Title: 5578864 (Putative translation initiation inhibitor UK114/IBM1) in Aedes aegypti

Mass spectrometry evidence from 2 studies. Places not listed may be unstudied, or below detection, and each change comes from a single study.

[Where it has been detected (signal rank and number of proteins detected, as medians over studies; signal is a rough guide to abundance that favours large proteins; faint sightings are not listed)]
- larva	#150 of 860 (1 study)
- testis (Aedes aegypti with Wolbachia pipientis)	#300 of 2400 (1 study)
- adult female	#220 of 450 (1 study)

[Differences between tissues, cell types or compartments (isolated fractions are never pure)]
- early embryo vs testis [Aedes aegypti]: 15-fold lower (n=3)